Title: glpK, Glycerol kinase, Bordetella pertussis

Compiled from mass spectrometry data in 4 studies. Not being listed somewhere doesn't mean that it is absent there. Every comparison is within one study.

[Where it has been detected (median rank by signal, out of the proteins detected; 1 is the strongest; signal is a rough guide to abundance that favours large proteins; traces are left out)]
* cultured cells	no. 620 of 1500 (3 studies, 480 to 710)

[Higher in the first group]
* iron-depleted vs iron-replete medium, wild type, in Bordetella pertussis Tohama I cultured in Steiner-Scholte medium: 1.8× (n=4)

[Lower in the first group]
* RisR (BP3222) deletion vs wild type, both under virulent non-modulating conditions, in Bordetella pertussis Tohama I cells grown in Stainer-Scholte medium: 2.8× (n=5)